**Traf6, GH01161p, Drosophila melanogaster**

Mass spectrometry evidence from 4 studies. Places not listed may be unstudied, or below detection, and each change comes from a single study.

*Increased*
indirect flight muscles of adult Drosophila melanogaster | salm knockdown vs wild type | 4x (n=2)

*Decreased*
dissected guts of adult male Drosophila melanogaster | P. entomophila infection (16 h) vs uninfected | 1.7x (n=5)

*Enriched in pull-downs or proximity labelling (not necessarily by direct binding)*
immunoprecipitates from synaptosome preparations of adult Drosophila melanogaster heads | anti-BRP immunoprecipitation vs IgG control | 25x (n=4)
anti-GFP pull-downs from salivary glands of third instar Drosophila melanogaster larvae | MIM-Emerald pull-down vs yw control pull-down | 4.4x (n=4)

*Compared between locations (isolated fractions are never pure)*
Drosophila melanogaster | jump muscle vs flight muscle | 8.2x higher (n=2)